## Arabidopsis thaliana UCH1 – Ubiquitin carboxyl-terminal hydrolase

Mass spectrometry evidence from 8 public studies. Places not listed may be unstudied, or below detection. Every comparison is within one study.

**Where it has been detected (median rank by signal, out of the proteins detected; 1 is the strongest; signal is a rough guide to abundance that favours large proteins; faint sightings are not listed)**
  root | no. 3500 of 7600 (3 studies, 3300 to 4200)
  seed | no. 4500 of 7800 (1 study)
  whole plant | no. 6100 of 10000 (1 study)

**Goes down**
  seeds of Arabidopsis thaliana accession Cvi-0; imbibed (48 h) vs after-ripened seeds, monosomal fraction: 6.9-fold (n=3)
  seeds of Arabidopsis thaliana accession Cvi-0 vs seeds of Arabidopsis thaliana accession Col-0; Cvi-0 vs Col-0, imbibed seeds, monosomal fraction: 21-fold (n=3)

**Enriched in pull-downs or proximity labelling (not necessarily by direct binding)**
  biotin-labelled streptavidin pull-downs from transgenic Arabidopsis thaliana seedlings expressing nuclear TurboID-YFP; histone H2B-TurboID pull-down vs nuclear TurboID-YFP control: 2.5-fold (n=3)
  GFP-trap pull-downs from nuclei of Arabidopsis thaliana shoot tissue; AP1 pull-down vs YFP alone: 13-fold (n=3)
  GFP-trap pull-downs from nuclei of Arabidopsis thaliana shoot tissue; CHR4 pull-down vs YFP alone: 58-fold (n=3)